## SUT1 (Sterol uptake protein 1) in Saccharomyces cerevisiae [P53032]

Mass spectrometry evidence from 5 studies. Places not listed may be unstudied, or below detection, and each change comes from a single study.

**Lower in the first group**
• chromatin fraction of alpha-factor G1-arrested Saccharomyces cerevisiae cells | Zeocin vs untreated, in wild-type cells | 1.3× (n=3)
• Saccharomyces cerevisiae BY4741 cells | 2 h glycerol at 37°C vs glucose, wild type | 3.7× (n=4)
• clarified lysate of Saccharomyces cerevisiae BY4742 cells from log-phase culture | desiccated and rehydrated soluble fraction vs total lysate | 1.6× (n=3)

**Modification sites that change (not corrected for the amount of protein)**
• S13 phosphorylation (P53032): Saccharomyces cerevisiae wild-type cells grown in synthetic dextrose complete medium | nitrogen starvation vs exponential growth, wild type | 2.3× higher (n=6)
• S137 phosphorylation (P53032): Saccharomyces cerevisiae cells grown in synthetic dextrose complete medium | rapamycin for 1 h vs untreated, in npr1 deletion cells | 1.8× lower (n=3)
• S137 phosphorylation (P53032): Saccharomyces cerevisiae wild-type cells grown in synthetic dextrose complete medium | nitrogen starvation vs exponential growth, wild type | 1.9× lower (n=6)